# Mus musculus Spryd4, SPRY domain-containing protein 4

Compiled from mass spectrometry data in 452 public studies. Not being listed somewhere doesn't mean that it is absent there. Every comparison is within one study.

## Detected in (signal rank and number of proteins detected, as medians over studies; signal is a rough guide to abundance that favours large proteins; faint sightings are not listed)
- cardiomyocytes | #560 of 1800 (3 studies, 510 to 1100)
- soleus muscle | #920 of 4500 (6 studies, 830 to 1100)
- skeletal muscle fibers | #600 of 1800 (1 study)
- right ventricle | #1000 of 4900 (3 studies, 560 to 1400)
- left ventricle | #1200 of 4900 (4 studies, 550 to 1700)
- mini-oocytes | #1300 of 6000 (1 study)
- fetal liver HSPCs | #1000 of 3300 (1 study)
- extensor digitorum longus muscle | #1000 of 3400 (2 studies, 970 to 1100)
- hepatocytes | #1200 of 4900 (4 studies, 570 to 1700)
- left atrium | #1300 of 5300 (2 studies, 980 to 1600)
- heart infarct border zone | #1000 of 2900 (1 study)
- heart | #1200 of 3900 (27 studies, middle half 990 to 1600)
- rectus femoris muscle | #980 of 2700 (1 study)
- diaphragm | #1500 of 6100 (1 study)
- right atrium | #1500 of 5500 (2 studies, 1100 to 1900)
- mIMCD3 cells | #1500 of 5400 (1 study)
- pluripotent stem cells | #1700 of 7000 (1 study)
- tibialis anterior muscle | #930 of 2000 (3 studies, 880 to 960)
- gastrocnemius muscle | #1200 of 3400 (5 studies, 710 to 1700)
- heart left ventricle | #1200 of 2900 (7 studies, 970 to 1900)
- small intestine epithelium | #1400 of 4200 (2 studies, 1200 to 1700)
- large intestine | #1900 of 7300 (1 study)
- midbrain | #1600 of 5100 (1 study)
- skeletal muscle | #1400 of 3500 (14 studies, middle half 1000 to 1800)
- naive CD4+ T cells | #1500 of 3800 (1 study)
- reprogrammed hepatocytes | #1500 of 3800 (1 study)
- pancreas | #2000 of 7000 (3 studies, 1600 to 2200)
- liver | #1700 of 5000 (78 studies, middle half 1500 to 2100)
- intestinal epithelial cells | #2200 of 7300 (1 study)
- quadriceps muscle | #1400 of 3100 (3 studies, 880 to 1800)
- cancer-associated fibroblasts | #1900 of 5500 (1 study)
- iKras PDAC cells | #1900 of 5100 (1 study)
- flexor digitorum brevis muscle | #1100 of 1700 (1 study)
- colon epithelium (Mus musculus with Citrobacter rodentium) | #2100 of 6300 (1 study)
- colon epithelial cells | #2000 of 5800 (4 studies, 1400 to 3000)
- paw skin | #2200 of 6900 (2 studies)
- kidney tubules | #2100 of 6100 (2 studies, 1900 to 2400)
- muscle-tendon junction | #1600 of 3400 (1 study)
- primary myoblasts | #2000 of 5000 (2 studies, 1900 to 2000)
- muscle | #1600 of 3500 (2 studies, 1400 to 1800)
- splenic red pulp macrophages | #2200 of 6400 (1 study)
- spleen | #2400 of 7000 (10 studies, middle half 2200 to 3100)
- blood basophils | #1700 of 3700 (1 study)
- small intestine | #2400 of 6900 (1 study)
- colon | #2200 of 6100 (6 studies, 1900 to 3800)
- BV-2 cells | #2600 of 8100 (1 study)
- C2C12 myotubes | #1800 of 3700 (4 studies, 480 to 2000)
- embryonic stem cells | #2100 of 5300 (17 studies, middle half 1700 to 2400)
- kidney | #2200 of 5700 (21 studies, middle half 1600 to 2600)
- kidney glomerulus | #2800 of 8800 (1 study)
- gastric epithelial cells | #2000 of 4400 (1 study)
- gastruloids | #2100 of 5000 (1 study)
- B16-F10 cells | #2600 of 7400 (1 study)
- cortical cultures (Mus musculus with Human alphaherpesvirus 1) | #1900 of 4100 (1 study)
- cortex | #2500 of 6700 (1 study)
- CD8+ T cells | #2500 of 6800 (10 studies, middle half 2400 to 3900)
- activated B cells | #2700 of 7800 (2 studies, 2600 to 2800)
- blastocyst | #2200 of 5200 (2 studies, 2100 to 2400)
- stomach | #2700 of 7700 (3 studies, 2000 to 3700)
- cardiac outflow tract | #2500 of 6200 (1 study)
- neuroblastoma tumor | #2800 of 8200 (2 studies, 2300 to 3400)
- hepatoma cells | #2900 of 8600 (1 study)
- intestinal organoids | #2300 of 5300 (2 studies, 2300 to 2400)
- nucleus accumbens | #2300 of 5400 (1 study)
- primary neurons | #3100 of 9200 (1 study)
- peritoneal macrophages | #2700 of 6800 (1 study)
- AML12 cells | #2500 of 5800 (2 studies, 2300 to 2700)
- distal colon | #2500 of 6000 (1 study)
- Paneth cells (Mus musculus with Salmonella enterica) | #2200 of 4600 (1 study)
- olfactory bulb | #2200 of 4800 (2 studies, 1500 to 3000)
- Paneth cells | #2200 of 4600 (1 study)
- Y1 cells | #1900 of 3400 (1 study)
- glomeruli | #3200 of 9700 (1 study)
- proximal colon | #2500 of 5900 (1 study)
- tenocytes | #2600 of 6200 (1 study)
- Hepa 1-6 cells | #2600 of 6100 (2 studies, 2000 to 3100)
- Neuro-2a cells | #2800 of 7200 (2 studies, 2200 to 3500)
- thalamus | #3100 of 8800 (1 study)
- cerebellum | #2700 of 6600 (5 studies, 1800 to 2800)
- cultured microglia | #2800 of 7000 (1 study)
- lung fibroblasts | #2900 of 7100 (1 study)
- CD4+ T cells | #2900 of 7100 (5 studies, 2000 to 4100)
- subcutaneous white adipose tissue | #2700 of 6100 (1 study)
- lymph node fibroblastic reticular cells | #1800 of 2800 (1 study)
- bone marrow | #3000 of 7600 (2 studies, 1800 to 4200)
- head | #2600 of 5800 (1 study)
- gonadal adipose tissue | #2800 of 6400 (1 study)
- inhibitory forebrain neurons | #2100 of 3800 (1 study)
- subcutaneous adipose tissue | #3200 of 8700 (1 study)
- pancreatic epithelial cells | #2600 of 5400 (1 study)
- testis | #2800 of 6600 (6 studies, 1800 to 4100)
- spinal cord macrophages | #3200 of 8400 (1 study)
- spinal cord neural stem cells | #2600 of 5400 (1 study)
- somites | #3100 of 7500 (1 study)
- ileum | #2800 of 6100 (1 study)
- KPK cells | #2100 of 3700 (1 study)
- ML-1 cells | #3000 of 7000 (1 study)
- full-grown oocytes | #2300 of 4200 (1 study)
- cultured hippocampal neurons | #2400 of 4400 (1 study)
- IMG microglial cells | #3200 of 7700 (2 studies, 2600 to 3700)
- embryonic fibroblasts | #2900 of 6400 (17 studies, middle half 2700 to 3200)
- posterior presomitic mesoderm | #3100 of 7400 (1 study)
- alveolar macrophages | #2300 of 4000 (1 study)
- podocytes | #3200 of 7400 (1 study)
- MH22a cells | #2900 of 6300 (1 study)
- spleen B cells | #2800 of 5900 (2 studies, 2800 to 2900)
- hematopoietic progenitor cells | #3000 of 6600 (1 study)
- jejunum | #2800 of 5400 (3 studies, 1500 to 3300)
- visceral adipose tissue | #3000 of 6300 (2 studies, 2600 to 3400)
- bEnd.3 cells | #2700 of 5300 (2 studies, 2500 to 3000)
- anterior presomitic mesoderm | #3300 of 7500 (1 study)
- lymph node T cells | #3200 of 7000 (1 study)
- brain | #2900 of 5900 (29 studies, middle half 2500 to 3200)
- B cells | #3100 of 6800 (2 studies, 2800 to 3500)
- fibroblasts | #3400 of 7900 (1 study)
- thymus | #3400 of 7800 (3 studies, 2300 to 4100)
- forebrain | #3400 of 7600 (1 study)
- glomerulus | #2500 of 4200 (3 studies, 1400 to 3900)
- cerebral cortex | #3200 of 6800 (7 studies, 2900 to 4500)
- striatum | #3000 of 6100 (6 studies, 1700 to 4800)
- pancreatic islets | #3300 of 7200 (4 studies, 2400 to 3800)
- spinal cord stem cell cultures | #2700 of 4900 (1 study)
- adipose tissue | #3200 of 6500 (1 study)
- calvarial osteoblasts | #2700 of 4800 (1 study)
- hippocampus | #2900 of 5500 (21 studies, middle half 2600 to 3300)
- sperm | #2700 of 4600 (2 studies, 2400 to 2900)
- small cell lung cancer cells | #3000 of 5700 (1 study)
- retina | #3400 of 7300 (3 studies, 2200 to 4700)
- immortalized bone marrow-derived macrophages | #3200 of 6300 (1 study)
- cortical neurons | #3100 of 6000 (5 studies, 1800 to 4800)
- LM3 cells | #3000 of 5800 (1 study)
- microglia | #3200 of 6100 (8 studies, middle half 3000 to 3600)
- ovary | #3300 of 6900 (2 studies, 2900 to 3800)
- cortical cultures | #2600 of 4200 (1 study)
- brain endothelial cells | #3200 of 6400 (2 studies, 2900 to 3600)
- embryo | #3100 of 5700 (1 study)
- pancreatic cancer organoids | #2900 of 5100 (1 study)
- Th2 cells | #3400 of 7200 (2 studies, 2900 to 4000)
- prefrontal cortex | #2900 of 5100 (3 studies, 1400 to 4100)
- astrocytes | #3400 of 6800 (2 studies, 2100 to 4600)
- LLC cells | #3000 of 5500 (1 study)
- blood progenitor cells | #3700 of 8300 (1 study)
- marginal zone B cells | #2900 of 4900 (1 study)
- splenic marginal zone B cells | #2900 of 4900 (1 study)
- thoracic aorta | #3700 of 7900 (1 study)
- KP-1 cells | #2500 of 3600 (1 study)
- intestine | #3700 of 7800 (2 studies, 3400 to 4000)
- brown adipose tissue | #2900 of 4700 (5 studies, 2400 to 3100)
- NSC-34 cells | #3300 of 6300 (1 study)
- hippocampal neurons | #3700 of 7300 (2 studies, 3200 to 4100)
- activated CD4+ T cells | #2900 of 4600 (2 studies)
- lung | #3600 of 7000 (9 studies, middle half 2800 to 4300)
- RAW264.7 cells | #2700 of 4000 (2 studies, 1900 to 3600)
- bone marrow-derived macrophages | #3500 of 6400 (4 studies, 2500 to 4200)
- MEF cells | #3100 of 5100 (1 study)
- Hoxb8 progenitor cells | #3000 of 4800 (1 study)
- activated splenocytes | #3100 of 5000 (1 study)
- J774A.1 cells | #3400 of 5900 (1 study)
- dorsal root ganglion | #3900 of 7900 (3 studies, 1700 to 4200)
- B16 cells | #3300 of 5600 (1 study)
- AML cells | #3400 of 5600 (1 study)
- MIN6 cells | #4200 of 8300 (1 study)
- colon (Mus musculus with Citrobacter rodentium) | #3100 of 4700 (1 study)
- spermatogonia | #3500 of 5900 (2 studies, 2100 to 5000)
- preosteoclasts | #3400 of 5600 (1 study)
- forebrain excitatory neurons | #3200 of 4700 (1 study)
- C2C12 cells | #3600 of 6100 (2 studies, 3100 to 4100)
- cytotoxic T cells | #3800 of 6700 (4 studies, 3400 to 4100)
- hypothalamus | #4000 of 6700 (4 studies, 2200 to 4700)
- bone marrow inflammatory monocytes | #4000 of 6700 (1 study)
- muscle stem cells | #3700 of 5900 (2 studies, 2800 to 4700)
- immortalized macrophages | #3400 of 4900 (1 study)
- Th17 cells | #3800 of 6000 (1 study)
- sciatic nerve | #4200 of 7100 (2 studies, 3700 to 4600)
- N9 microglia | #4000 of 6300 (1 study)
- T cells | #4100 of 6800 (2 studies, 3600 to 4600)
- pancreatic cancer cells | #4300 of 7100 (1 study)
- BMA3.1A7 cells | #3800 of 5500 (1 study)
- neural retina | #4100 of 6200 (2 studies, 3700 to 4400)
- NIH-3T3 cells | #4300 of 6800 (2 studies, 3900 to 4600)
- round spermatids | #4300 of 7000 (1 study)
- liver sinusoidal endothelial cells | #4200 of 6500 (1 study)
- γδT17 cells | #4200 of 6100 (1 study)
- gonadal white adipocytes | #4900 of 7600 (1 study)
- embryo head | #4900 of 7400 (1 study)

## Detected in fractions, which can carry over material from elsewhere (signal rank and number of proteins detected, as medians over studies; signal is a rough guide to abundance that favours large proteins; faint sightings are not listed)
- mesothelial cells, membranes | #400 of 6000 (1 study)
- small intestinal epithelial cells, membranes | #660 of 6400 (1 study)
- heart left ventricle, soluble fraction | #790 of 5500 (1 study)
- heart, mitochondria | #420 of 1500 (4 studies, 230 to 490)
- liver, cytoplasm | #910 of 6600 (1 study)
- brain, mitochondria | #500 of 1900 (1 study)
- liver, mitochondria | #570 of 2000 (1 study)
- gastrocnemius muscle, soluble fraction | #930 of 4300 (1 study)
- heart, decellularized extracellular matrix | #730 of 2600 (1 study)
- hepatic stellate cells, membranes | #890 of 3900 (1 study)
- bone marrow, membranes | #1500 of 8500 (1 study)
- cerebral cortex, synaptosomes | #1900 of 8100 (1 study)
- hippocampus, synaptosomes | #2000 of 8100 (1 study)

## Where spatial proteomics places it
- mitochondrion | cortical neurons, primary neurons, liver, E14TG2a cells

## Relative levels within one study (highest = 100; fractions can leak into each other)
- kidney 100, lung 41, spleen 21, thymus 17
- blastocyst 100, MII oocytes 32, late 2-cell embryo 23
- BV-2 cells 100, cultured microglia 62, microglia 20
- heart 100, skeletal muscle 93, liver 66, brain 35, down to lung 9
- paw skin 100, dorsal spinal cord 76, dorsal root ganglion 39, sciatic nerve 21
- fractions of 4T1 cells: motile vesicles 100, blebbisomes 36, 2800 g pellet 6, large extracellular vesicles 4, down to small extracellular vesicles 1

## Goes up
- high-fat diet vs normal chow diet [interscapular brown adipose tissue of mice]: 1.4x (n=4)
- CD3/CD28 activation for 24 h vs non-stimulated, empty vector [primary CD4+ T cells from mice transduced with an empty vector]: 1.6x (n=4)
- CD3/CD28 activation for 48 h vs non-stimulated, empty vector [primary CD4+ T cells from mice transduced with an empty vector]: 1.8x (n=4)
- CYLD-deficient vs wild-type, day 3 of reprogramming [mouse embryonic fibroblasts and early iPSC colonies during reprogramming with Yamanaka factors]: 1.7x (n=3)
- Clpp knockout vs control, both with non-targeting siRNA [immortalized mouse embryonic fibroblasts]: quantified only in CLPP KO (n=3)
- COX10 knockout vs wild type [gastrocnemius muscle of adult male mice]: 1.6x (n=3)
- Ssbp1 knockout vs control [ultrapure mitochondria isolated from hearts of 17-week-old mice]: 2.2x (n=5)
- Polrmt knockout vs control [Percoll-purified mitochondria from hearts of mice]: 2.1x (n=9)
- Tfam knockout vs control [Percoll-purified mitochondria from hearts of mice]: 3.4x (n=2)
- Mterf4 knockout vs control [Percoll-purified mitochondria from hearts of mice]: 4.3x (n=4)
- Lrpprc knockout vs control [Percoll-purified mitochondria from hearts of mice]: 4.4x (n=3); this study has 2 more such comparisons
- cardiomyocyte Rhot1/2 knockout vs control, at 4 weeks of age [left ventricular heart tissue of mice with cardiomyocyte-selective Rhot1/2 deletion or controls]: 1.4x (n=6)
- DEN-induced tumor vs saline-treated liver [mitochondria isolated from liver of adult C3H/HeJ mice]: 2x (n=8)
- SEKI melanoma xenograft cachexia vs tumour-free controls, females [liver of BALB/c nude mice]: 1.3x (n=2)
- IMT vs vehicle, both on a chow diet [liver tissue of adult male C57BL/6N mice on a chow diet]: 2.9x (n=3)
- IMT vs vehicle, both on a high-fat diet [liver tissue of adult male C57BL/6N mice on a high-fat diet]: 2.7x (n=3)
- IMT vs vehicle, both on a chow diet [ultrapure mitochondria isolated from liver of adult male C57BL/6N mice on a chow diet]: 3.5x (n=3)
- IMT vs vehicle, both on a high-fat diet [ultrapure mitochondria isolated from liver of adult male C57BL/6N mice on a high-fat diet]: 2.8x (n=3)
- liver-specific Lonp1 knockout vs wild type [liver of mice]: 3.1x (n=3)
- 4F mini-oocytes (day 21) vs in vivo fully grown oocytes [oocyte-like cells (mini-oocytes) induced in culture from mouse embryonic stem cells vs fully grown oocytes collected from ovaries of mice]: 3.4x (n=3)
- 8F mini-oocytes (day 21) vs in vivo fully grown oocytes [oocyte-like cells (mini-oocytes) induced in culture from mouse embryonic stem cells vs fully grown oocytes collected from ovaries of mice]: 3.5x (n=3)
- beta-cell Vps41 knockout vs floxed control [pancreatic islets of female mice]: 1.6x (n=3)
- zygotene vs leptotene spermatocytes [sorted male germ cells from mouse testis]: 2.1x (n=3)
- cold (5 °C) vs thermoneutral (30 °C), 3 weeks [subcutaneous white adipose tissue of male C57BL/6J mice]: 1.6x (n=5)

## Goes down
- sorafenib vs DMSO [C2C12 mouse myotubes]: 1.8x (n=3)
- CD3/CD28 stimulation for 48 h vs not stimulated, Foxk1 knockout [CD8+ T cells from wild-type mice]: 1.8x (n=4)
- Usp30 knockout vs wild type, IL-2 maintained [in vitro activated cytotoxic T lymphocytes from mouse, maintained in IL-2]: 2.4x (n=4)
- Usp30 knockout vs wild type, both restimulated with anti-CD3 for 4.5 h [in vitro activated cytotoxic T lymphocytes from mouse, maintained in IL-2]: 1.9x (n=4)
- Usp30 knockout vs wild type, both restimulated with anti-CD3 for 4.5 h plus cycloheximide [in vitro activated cytotoxic T lymphocytes from mouse, maintained in IL-2]: 3x (n=4)
- 48 h of epiblast-like cell induction vs untreated [mouse embryonic stem cells (E14TG2a) differentiated towards epiblast-like cells]: 2x (n=4)
- 72 h of epiblast-like cell induction vs untreated [mouse embryonic stem cells (E14TG2a) differentiated towards epiblast-like cells]: 2.3x (n=4)
- epiblast-like stem cells (72 h) vs 2iL ground state [mouse E14Tg2a embryonic stem cells]: 1.6x (n=3)
- 2iL to serum/LIF for 7 days vs 2iL [mouse E14Tg2a embryonic stem cells]: 1.6x (n=3)
- epiblast-like cells (48 h differentiation) vs naive embryonic stem cells, both wild type [epiblast-like cells differentiated for 48 h from mouse J1 embryonic stem cells vs naive mouse J1 embryonic stem cells cultured in 2i/LIF]: 1.7x (n=3)
- Bud23 knockout (Mck-Cre) vs Cre-negative littermate control [hearts of 26-day-old Bud23 fl/fl mice]: 1.6x (n=3)
- heterozygous Chchd10 mutant knock-in vs wild type [heart tissue of mice]: 1.6x (n=4)
- 4 weeks vs 1 week of age [liver of C57BL/6J mice]: 1.9x (n=10)
- old (24 months) vs young (3 months) [whole lung of C57BL/6 mice]: quantified only in young (n=4)
- IgE and IL-33 vs untreated [cultured primary mouse mast cells]: 2.4x (n=4)
- IL-4 and IL-33 vs untreated [cultured primary mouse mast cells]: 2.8x (n=4)
- IgE, IL-4 and IL-33 vs untreated [cultured primary mouse mast cells]: 2.6x (n=4)
- postnatal day 5 vs day 2 [oocytes isolated from mouse ovaries]: 2.2x (n=6)
- Pkp2 conditional knockout vs control [right ventricle of mice]: 1.4x (n=5)

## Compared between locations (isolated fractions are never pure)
- MoVes vs small EVs [extracellular vesicles from mouse 4T1 breast cancer cells]: 110x higher (n=3)
- MoVes vs large EVs [extracellular vesicles from mouse 4T1 breast cancer cells]: 21x higher (n=3)
- GFP-positive interneurons vs GFP-negative cells, both sham [Mus musculus]: 2.1x higher (n=6)
- dorsal spinal cord vs dorsal root ganglia [Mus musculus]: 1.9x higher (n=6)
- BFP-positive vs reporter-negative cells [FACS-sorted cells from mouse embryonic stem cell-derived gastruloids]: 2x higher (n=3)
- RFP-positive vs reporter-negative cells [FACS-sorted cells from mouse embryonic stem cell-derived gastruloids]: 1.6x higher (n=3)
- heart vs skeletal muscle mitochondria, fed [Mus musculus mitochondria]: 2.2x lower (n=5)
- kidney vs brain [Mus musculus]: 1.4x higher (n=2)
- kidney vs liver, ZT10 [Mus musculus nuclear extract]: 1.7x higher (n=3)
- lobule layer 8 vs lobule layer 1 [hepatocytes sorted by CD73 and E-cadherin from mouse liver]: 1.7x higher (n=5)
- liver vs brain [Mus musculus]: 1.7x higher (n=2)
- liver vs brain [Mus musculus]: 1.6x higher (n=2)
- lung vs kidney [Mus musculus]: 2.8x lower (n=3)
- outer nuclear layer vs photoreceptor segments, in control mice [Mus musculus]: 15x lower (n=6)
- right atrium vs right ventricle [heart tissue of mice]: 1.6x lower (n=3)
- tendon vs muscle-tendon junction [soleus muscle of mice, dissected into parts]: 3.2x lower (n=4)